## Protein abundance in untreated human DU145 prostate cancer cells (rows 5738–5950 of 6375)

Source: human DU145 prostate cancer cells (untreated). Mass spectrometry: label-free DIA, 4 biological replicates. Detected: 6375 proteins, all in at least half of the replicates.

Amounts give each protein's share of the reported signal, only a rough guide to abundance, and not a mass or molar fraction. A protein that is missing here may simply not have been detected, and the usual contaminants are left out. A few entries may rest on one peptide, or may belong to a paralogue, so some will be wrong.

| rank | gene name | description | abundance (ppm) | detected in |
| --- | --- | --- | --- | --- |
| 5738 | ENTPD7 | Ectonucleoside triphosphate diphosphohydrolase 7 | 5 | 3/4 |
| 5739 | TIMM17B | Mitochondrial import inner membrane translocase subunit Tim17-B | 5 | 4/4 |
| 5740 | LRCH1 | Leucine-rich repeat and calponin homology domain-containing protein 1 | 5 | 2/4 |
| 5741 | NUDT15 | Nucleotide triphosphate diphosphatase NUDT15 | 5 | 4/4 |
| 5742 | MAPK8IP3 | C-Jun-amino-terminal kinase-interacting protein 3 | 5 | 4/4 |
| 5743 | PLEKHJ1 | Pleckstrin homology domain-containing family J member 1 | 5 | 4/4 |
| 5744 | TSTD1 | Thiosulfate:glutathione sulfurtransferase | 5 | 4/4 |
| 5745 | CMTM4 | CKLF-like MARVEL transmembrane domain-containing protein 4 | 4.9 | 4/4 |
| 5746 | ULK3 | Serine/threonine-protein kinase ULK3 | 4.9 | 4/4 |
| 5747 | SCAI | Protein SCAI | 4.9 | 4/4 |
| 5748 | COL13A1 | Collagen alpha-1(XIII) chain | 4.9 | 4/4 |
| 5749 | LYSMD3 | LysM and putative peptidoglycan-binding domain-containing protein 3 | 4.9 | 4/4 |
| 5750 | EXOG | Nuclease EXOG, mitochondrial | 4.9 | 4/4 |
| 5751 | SFMBT2 | Scm-like with four MBT domains protein 2 | 4.9 | 4/4 |
| 5752 | RAVER2 | Ribonucleoprotein PTB-binding 2 | 4.9 | 4/4 |
| 5753 | CRADD | Death domain-containing protein CRADD | 4.9 | 4/4 |
| 5754 | STOML1 | Stomatin-like protein 1 | 4.9 | 4/4 |
| 5755 | GUF1 | Translation factor GUF1, mitochondrial | 4.9 | 4/4 |
| 5756 | TGFBR1 | TGF-beta receptor type-1 | 4.9 | 4/4 |
| 5757 | LIAS | Lipoyl synthase, mitochondrial | 4.9 | 4/4 |
| 5758 | PHF5A | PHD finger-like domain-containing protein 5A | 4.9 | 4/4 |
| 5759 | GDPD1 | Lysophospholipase D GDPD1 | 4.8 | 4/4 |
| 5760 | NSD3 | Histone-lysine N-methyltransferase NSD3 | 4.8 | 4/4 |
| 5761 | ESRRA | Steroid hormone receptor ERR1 | 4.8 | 4/4 |
| 5762 | TMEM106C | Transmembrane protein 106C | 4.8 | 4/4 |
| 5763 | CEP85 | Centrosomal protein of 85 kDa | 4.8 | 4/4 |
| 5764 | MRPL30 | Large ribosomal subunit protein uL30m | 4.8 | 4/4 |
| 5765 | MRPL51 | Large ribosomal subunit protein mL51 | 4.8 | 4/4 |
| 5766 | RBL1 | Retinoblastoma-like protein 1 | 4.8 | 4/4 |
| 5767 | TUT1 | Speckle targeted PIP5K1A-regulated poly(A) polymerase | 4.8 | 4/4 |
| 5768 | AKIRIN2 | Akirin-2 | 4.8 | 4/4 |
| 5769 | BTBD1 | BTB/POZ domain-containing protein 1 | 4.8 | 4/4 |
| 5770 | ANTXR2 | Anthrax toxin receptor 2 | 4.8 | 4/4 |
| 5771 | METTL26 | Methyltransferase-like 26 | 4.8 | 4/4 |
| 5772 | CCDC97 | Coiled-coil domain-containing protein 97 | 4.8 | 4/4 |
| 5773 | SMYD5 | Protein-lysine N-trimethyltransferase SMYD5 | 4.8 | 4/4 |
| 5774 | BNIP3 | BCL2/adenovirus E1B 19 kDa protein-interacting protein 3 | 4.8 | 4/4 |
| 5775 | GMIP | GEM-interacting protein | 4.7 | 4/4 |
| 5776 | KIF13A | Kinesin-like protein KIF13A | 4.7 | 4/4 |
| 5777 | NHSL1 | NHS-like protein 1 | 4.7 | 4/4 |
| 5778 | GOT1L1 | Putative aspartate aminotransferase, cytoplasmic 2 | 4.7 | 4/4 |
| 5779 | SKA3 | Spindle and kinetochore-associated protein 3 | 4.7 | 4/4 |
| 5780 | ASXL2 | Putative Polycomb group protein ASXL2 | 4.7 | 4/4 |
| 5781 | INPP5F | Phosphatidylinositide phosphatase SAC2 | 4.7 | 4/4 |
| 5782 | SLC12A7 | Solute carrier family 12 member 7 | 4.7 | 4/4 |
| 5783 | PEAK1 | Inactive tyrosine-protein kinase PEAK1 | 4.7 | 4/4 |
| 5784 | WWP2 | NEDD4-like E3 ubiquitin-protein ligase WWP2 | 4.7 | 4/4 |
| 5785 | SUFU | Suppressor of fused homolog | 4.7 | 4/4 |
| 5786 | TGFB1I1 | Transforming growth factor beta-1-induced transcript 1 protein | 4.7 | 4/4 |
| 5787 | MCM10 | Protein MCM10 homolog | 4.7 | 4/4 |
| 5788 | DSC2 | Desmocollin-2 | 4.7 | 4/4 |
| 5789 | WDR54 | WD repeat-containing protein 54 | 4.7 | 4/4 |
| 5790 | ESRP1 | Epithelial splicing regulatory protein 1 | 4.7 | 4/4 |
| 5791 | CYP4F11 | Cytochrome P450 4F11 | 4.7 | 4/4 |
| 5792 | TMEM101 | Transmembrane protein 101 | 4.6 | 3/4 |
| 5793 | SESN2 | Sestrin-2 | 4.6 | 4/4 |
| 5794 | TMEM19 | Transmembrane protein 19 | 4.6 | 4/4 |
| 5795 | BMI1 | Polycomb complex protein BMI-1 | 4.6 | 4/4 |
| 5796 | TMEM237 | Transmembrane protein 237 | 4.6 | 4/4 |
| 5797 | TBC1D22A | TBC1 domain family member 22A | 4.6 | 4/4 |
| 5798 | IGSF3 | Immunoglobulin superfamily member 3 | 4.6 | 4/4 |
| 5799 | GABARAP | Gamma-aminobutyric acid receptor-associated protein | 4.6 | 4/4 |
| 5800 | COL6A2 | Collagen alpha-2(VI) chain | 4.6 | 4/4 |
| 5801 | AMPH | Amphiphysin | 4.6 | 4/4 |
| 5802 | C2orf69 | Mitochondrial protein C2orf69 | 4.6 | 4/4 |
| 5803 | DHX32 | Putative pre-mRNA-splicing factor ATP-dependent RNA helicase DHX32 | 4.6 | 4/4 |
| 5804 | KLC3 | Kinesin light chain 3 | 4.6 | 4/4 |
| 5805 | R3HDM1 | R3H domain-containing protein 1 | 4.6 | 4/4 |
| 5806 | CSPP1 | Centrosome and spindle pole-associated protein 1 | 4.6 | 4/4 |
| 5807 | ANKRD2 | Ankyrin repeat domain-containing protein 2 | 4.6 | 4/4 |
| 5808 | TTC38 | Tetratricopeptide repeat protein 38 | 4.6 | 4/4 |
| 5809 | ATG4B | Cysteine protease ATG4B | 4.5 | 4/4 |
| 5810 | CENPE | Centromere-associated protein E | 4.5 | 4/4 |
| 5811 | PDE4DIP | Myomegalin | 4.5 | 4/4 |
| 5812 | BRD1 | Bromodomain-containing protein 1 | 4.5 | 4/4 |
| 5813 | WIPI2 | WD repeat domain phosphoinositide-interacting protein 2 | 4.5 | 4/4 |
| 5814 | TTC13 | Tetratricopeptide repeat protein 13 | 4.5 | 4/4 |
| 5815 | RALBP1 | RalA-binding protein 1 | 4.5 | 4/4 |
| 5816 | PIK3R1 | Phosphatidylinositol 3-kinase regulatory subunit alpha | 4.5 | 4/4 |
| 5817 | PNISR | Arginine/serine-rich protein PNISR | 4.5 | 4/4 |
| 5818 | UBXN2A | UBX domain-containing protein 2A | 4.5 | 4/4 |
| 5819 | SMYD2 | N-lysine methyltransferase SMYD2 | 4.5 | 4/4 |
| 5820 | JADE2 | E3 ubiquitin-protein ligase Jade-2 | 4.5 | 4/4 |
| 5821 | UTP11 | Probable U3 small nucleolar RNA-associated protein 11 | 4.5 | 4/4 |
| 5822 | SECTM1 | Secreted and transmembrane protein 1 | 4.5 | 4/4 |
| 5823 | POU2F2/POU2F1/POU2F3 | POU domain, class 2, transcription factor 2 | 4.5 | 4/4 |
| 5824 | FPGT | Fucose-1-phosphate guanylyltransferase | 4.5 | 4/4 |
| 5825 | CSPG4 | Chondroitin sulfate proteoglycan 4 | 4.5 | 4/4 |
| 5826 | NAA16 | N-alpha-acetyltransferase 16, NatA auxiliary subunit | 4.5 | 4/4 |
| 5827 | DYM | Dymeclin | 4.5 | 4/4 |
| 5828 | MAPDA | N6-Methyl-AMP deaminase | 4.5 | 4/4 |
| 5829 | TGS1 | Trimethylguanosine synthase | 4.5 | 4/4 |
| 5830 | ATP11B | Phospholipid-transporting ATPase IF | 4.5 | 4/4 |
| 5831 | ARMCX1 | Armadillo repeat-containing X-linked protein 1 | 4.5 | 4/4 |
| 5832 | DDHD1 | Phospholipase DDHD1 | 4.4 | 4/4 |
| 5833 | CSF1R/KIT | Macrophage colony-stimulating factor 1 receptor | 4.4 | 4/4 |
| 5834 | SFR1 | Swi5-dependent recombination DNA repair protein 1 homolog | 4.4 | 4/4 |
| 5835 | TMEM129 | E3 ubiquitin-protein ligase TM129 | 4.4 | 4/4 |
| 5836 | CDR2L | Cerebellar degeneration-related protein 2-like | 4.4 | 4/4 |
| 5837 | CCDC117 | Coiled-coil domain-containing protein 117 | 4.4 | 4/4 |
| 5838 | CEP41 | Centrosomal protein of 41 kDa | 4.4 | 4/4 |
| 5839 | BLM | RecQ-like DNA helicase BLM | 4.4 | 4/4 |
| 5840 | MAEA | E3 ubiquitin-protein transferase MAEA | 4.4 | 4/4 |
| 5841 | PPP2R3A | Serine/threonine-protein phosphatase 2A regulatory subunit B'' subunit alpha | 4.4 | 4/4 |
| 5842 | SNX19 | Sorting nexin-19 | 4.4 | 4/4 |
| 5843 | FUT11 | GDP-fucose protein O-fucosyltransferase 4 | 4.4 | 3/4 |
| 5844 | TMEM164 | Transmembrane protein 164 | 4.4 | 4/4 |
| 5845 | ATRX | Transcriptional regulator ATRX | 4.4 | 4/4 |
| 5846 | GTSE1 | G2 and S phase-expressed protein 1 | 4.4 | 4/4 |
| 5847 | ABCD4 | Lysosomal cobalamin transporter ABCD4 | 4.3 | 4/4 |
| 5848 | PDPK1 | 3-phosphoinositide-dependent protein kinase 1 | 4.3 | 4/4 |
| 5849 | CCDC32 | Coiled-coil domain-containing protein 32 | 4.3 | 4/4 |
| 5850 | SLC46A1 | Proton-coupled folate transporter | 4.3 | 4/4 |
| 5851 | CLDND1 | Claudin domain-containing protein 1 | 4.3 | 4/4 |
| 5852 | USP43 | Ubiquitin carboxyl-terminal hydrolase 43 | 4.3 | 4/4 |
| 5853 | PDZD11 | PDZ domain-containing protein 11 | 4.3 | 4/4 |
| 5854 | AFF4 | AF4/FMR2 family member 4 | 4.3 | 4/4 |
| 5855 | SRR | Serine racemase | 4.3 | 4/4 |
| 5856 | BOD1L1 | Biorientation of chromosomes in cell division protein 1-like 1 | 4.3 | 4/4 |
| 5857 | SNX14 | Sorting nexin-14 | 4.3 | 4/4 |
| 5858 | MFSD6 | Major facilitator superfamily domain-containing protein 6 | 4.3 | 4/4 |
| 5859 | PGM2L1 | Glucose 1,6-bisphosphate synthase | 4.3 | 4/4 |
| 5860 | PTTG1/PTTG2 | Securin | 4.3 | 4/4 |
| 5861 | PRKACB | cAMP-dependent protein kinase catalytic subunit beta | 4.3 | 4/4 |
| 5862 | DHRSX | Polyprenol dehydrogenase | 4.3 | 4/4 |
| 5863 | TTC7B | Tetratricopeptide repeat protein 7B | 4.3 | 4/4 |
| 5864 | PLEKHN1 | Pleckstrin homology domain-containing family N member 1 | 4.3 | 4/4 |
| 5865 | ENTPD5 | Nucleoside diphosphate phosphatase ENTPD5 | 4.3 | 4/4 |
| 5866 | CHTF18 | Chromosome transmission fidelity protein 18 homolog | 4.2 | 4/4 |
| 5867 | ATF2 | Cyclic AMP-dependent transcription factor ATF-2 | 4.2 | 4/4 |
| 5868 | ZER1 | Protein zer-1 homolog | 4.2 | 4/4 |
| 5869 | ANKRD40 | Ankyrin repeat domain-containing protein 40 | 4.2 | 4/4 |
| 5870 | ATP2A3 | Sarcoplasmic/endoplasmic reticulum calcium ATPase 3 | 4.2 | 3/4 |
| 5871 | POC5 | Centrosomal protein POC5 | 4.2 | 4/4 |
| 5872 | HEATR5B | HEAT repeat-containing protein 5B | 4.2 | 4/4 |
| 5873 | ABL1 | Tyrosine-protein kinase ABL1 | 4.2 | 4/4 |
| 5874 | LY6K | Lymphocyte antigen 6K | 4.2 | 4/4 |
| 5875 | MAPK9 | Mitogen-activated protein kinase 9 | 4.2 | 4/4 |
| 5876 | APOBEC3F | DNA dC->dU-editing enzyme APOBEC-3F | 4.2 | 4/4 |
| 5877 | CASP4 | Caspase-4 | 4.2 | 4/4 |
| 5878 | PPTC7 | Protein phosphatase PTC7 homolog | 4.2 | 4/4 |
| 5879 | APBB1 | Amyloid beta precursor protein binding family B member 1 | 4.2 | 4/4 |
| 5880 | NFATC2 | Nuclear factor of activated T-cells, cytoplasmic 2 | 4.2 | 4/4 |
| 5881 | NUDT18 | 8-oxo-dGDP phosphatase NUDT18 | 4.2 | 4/4 |
| 5882 | MTX3 | Metaxin-3 | 4.2 | 4/4 |
| 5883 | IVL | Involucrin | 4.2 | 4/4 |
| 5884 | BRCA2 | Breast cancer type 2 susceptibility protein | 4.2 | 4/4 |
| 5885 | MCRIP2 | MAPK regulated corepressor interacting protein 2 | 4.1 | 4/4 |
| 5886 | BCL2L12 | Bcl-2-like protein 12 | 4.1 | 4/4 |
| 5887 | MCCC1 | Methylcrotonoyl-CoA carboxylase subunit alpha, mitochondrial | 4.1 | 4/4 |
| 5888 | WDR47 | WD repeat-containing protein 47 | 4.1 | 4/4 |
| 5889 | MITF | Microphthalmia-associated transcription factor | 4.1 | 4/4 |
| 5890 | MEX3D | RNA-binding protein MEX3D | 4.1 | 4/4 |
| 5891 | RBPMS2 | RNA-binding protein with multiple splicing 2 | 4.1 | 4/4 |
| 5892 | GTF2H3 | General transcription factor IIH subunit 3 | 4.1 | 3/4 |
| 5893 | N4BP1 | NEDD4-binding protein 1 | 4.1 | 4/4 |
| 5894 | MTG2 | Mitochondrial ribosome-associated GTPase 2 | 4.1 | 4/4 |
| 5895 | CHAF1A | Chromatin assembly factor 1 subunit A | 4 | 4/4 |
| 5896 | TRAF3 | TNF receptor-associated factor 3 | 4 | 3/4 |
| 5897 | UQCC4 | Ubiquinol-cytochrome c reductase complex assembly factor 4 | 4 | 4/4 |
| 5898 | SKA2 | Spindle and kinetochore-associated protein 2 | 4 | 4/4 |
| 5899 | RWDD1 | RWD domain-containing protein 1 | 4 | 4/4 |
| 5900 | FCSK | L-fucose kinase | 4 | 4/4 |
| 5901 | SIRPA | Tyrosine-protein phosphatase non-receptor type substrate 1 | 4 | 4/4 |
| 5902 | ANK2 | Ankyrin-2 | 4 | 4/4 |
| 5903 | MAP4K3 | Mitogen-activated protein kinase kinase kinase kinase 3 | 4 | 4/4 |
| 5904 | TMEM87B | Transmembrane protein 87B | 4 | 4/4 |
| 5905 | DMXL2 | DmX-like protein 2 | 4 | 4/4 |
| 5906 | PALD1 | Paladin | 4 | 4/4 |
| 5907 | TMEM51 | Transmembrane protein 51 | 4 | 4/4 |
| 5908 | RAD51AP1 | RAD51-associated protein 1 | 4 | 4/4 |
| 5909 | TMEM132A | Transmembrane protein 132A | 4 | 4/4 |
| 5910 | PHKA1 | Phosphorylase b kinase regulatory subunit alpha, skeletal muscle isoform | 4 | 4/4 |
| 5911 | KRIT1 | Krev interaction trapped protein 1 | 4 | 4/4 |
| 5912 | GGT3P/GGTLC3/GGT1/… | Putative glutathione hydrolase 3 proenzyme | 4 | 4/4 |
| 5913 | PRG4 | Proteoglycan 4 | 3.9 | 4/4 |
| 5914 | ANKRD44 | Serine/threonine-protein phosphatase 6 regulatory ankyrin repeat subunit B | 3.9 | 4/4 |
| 5915 | MGA | MAX gene-associated protein | 3.9 | 4/4 |
| 5916 | ALKBH1 | Nucleic acid dioxygenase ALKBH1 | 3.9 | 4/4 |
| 5917 | MED26 | Mediator of RNA polymerase II transcription subunit 26 | 3.9 | 4/4 |
| 5918 | PBX2 | Pre-B-cell leukemia transcription factor 2 | 3.9 | 4/4 |
| 5919 | JMJD1C | Probable JmjC domain-containing histone demethylation protein 2C | 3.9 | 4/4 |
| 5920 | NCOA3 | Nuclear receptor coactivator 3 | 3.9 | 4/4 |
| 5921 | AKAP11 | A-kinase anchor protein 11 | 3.9 | 4/4 |
| 5922 | RFX1 | MHC class II regulatory factor RFX1 | 3.9 | 4/4 |
| 5923 | GDPGP1 | GDP-D-glucose phosphorylase 1 | 3.9 | 4/4 |
| 5924 | CASP10 | Caspase-10 | 3.9 | 4/4 |
| 5925 | NDRG2 | Protein NDRG2 | 3.9 | 4/4 |
| 5926 | MCOLN2 | Mucolipin-2 | 3.9 | 4/4 |
| 5927 | ADAM8 | Disintegrin and metalloproteinase domain-containing protein 8 | 3.8 | 4/4 |
| 5928 | ACAD11 | Acyl-CoA dehydrogenase family member 11 | 3.8 | 4/4 |
| 5929 | NFKBIE | NF-kappa-B inhibitor epsilon | 3.8 | 4/4 |
| 5930 | RNF26 | E3 ubiquitin-protein ligase RNF26 | 3.8 | 4/4 |
| 5931 | TAF5L | TAF5-like RNA polymerase II p300/CBP-associated factor-associated factor 65 kDa subunit 5L | 3.8 | 4/4 |
| 5932 | AKT3 | RAC-gamma serine/threonine-protein kinase | 3.8 | 3/4 |
| 5933 | MGAT5 | Alpha-1,6-mannosylglycoprotein 6-beta-N-acetylglucosaminyltransferase A | 3.8 | 3/4 |
| 5934 | INA | Alpha-internexin | 3.8 | 4/4 |
| 5935 | SMARCAL1 | SWI/SNF-related matrix-associated actin-dependent regulator of chromatin subfamily A-like protein 1 | 3.8 | 4/4 |
| 5936 | C6orf89 | Bombesin receptor-activated protein C6orf89 | 3.8 | 4/4 |
| 5937 | PRAG1 | Inactive tyrosine-protein kinase PRAG1 | 3.8 | 3/4 |
| 5938 | DLG3 | Disks large homolog 3 | 3.8 | 4/4 |
| 5939 | FBXO30 | F-box only protein 30 | 3.8 | 4/4 |
| 5940 | SIRT3 | NAD-dependent protein deacetylase sirtuin-3, mitochondrial | 3.8 | 3/4 |
| 5941 | CCNE2 | G1/S-specific cyclin-E2 | 3.8 | 3/4 |
| 5942 | PKP4 | Plakophilin-4 | 3.7 | 4/4 |
| 5943 | PPP1R14A | Protein phosphatase 1 regulatory subunit 14A | 3.7 | 3/4 |
| 5944 | GPAM | Glycerol-3-phosphate acyltransferase 1, mitochondrial | 3.7 | 4/4 |
| 5945 | SLC7A6 | Y+L amino acid transporter 2 | 3.7 | 4/4 |
| 5946 | GRPEL2 | GrpE protein homolog 2, mitochondrial | 3.7 | 4/4 |
| 5947 | NR2F2 | COUP transcription factor 2 | 3.7 | 4/4 |
| 5948 | TTC7A | Tetratricopeptide repeat protein 7A | 3.7 | 3/4 |
| 5949 | CLASRP | CLK4-associating serine/arginine rich protein | 3.7 | 4/4 |
| 5950 | GDAP2 | Ganglioside-induced differentiation-associated protein 2 | 3.7 | 4/4 |